**Compounds identified in Bacillus subtilis ALBA01 cultures by spectral library matching**

Bacillus subtilis strain ALBA01 was grown either without ever meeting the fungus Setophoma terrestris, a soil-borne plant pathogen that causes pink root rot of onion, or after a period of coculture with it. The culture extracts were profiled by untargeted liquid chromatography–tandem mass spectrometry. Compounds were named by matching fragmentation spectra against public spectral libraries.

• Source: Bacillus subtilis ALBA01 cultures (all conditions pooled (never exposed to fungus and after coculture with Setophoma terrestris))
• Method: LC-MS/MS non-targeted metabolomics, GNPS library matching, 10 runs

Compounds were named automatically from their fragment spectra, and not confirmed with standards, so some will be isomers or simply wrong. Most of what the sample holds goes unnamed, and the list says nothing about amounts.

| Name | Runs found in |
| --- | --- |
| C10:0 N-Acyl tyrosine | 6/10 |
| C10:0 N-Acyl arginine | 4/10 |
| Cyclo(Trp-Pro) | 4/10 |
| Tyr-C8:0 | 4/10 |
| Trp-C8:0 | 2/10 |

Most of the named compounds are N-acyl amino acids that carry short fatty acyl chains (C8 or C10) on tyrosine, arginine or tryptophan. Cyclo(Trp-Pro) is a cyclic dipeptide of a type that many bacteria produce. All names come from library spectral matches, so they are tentative annotations rather than confirmed structures.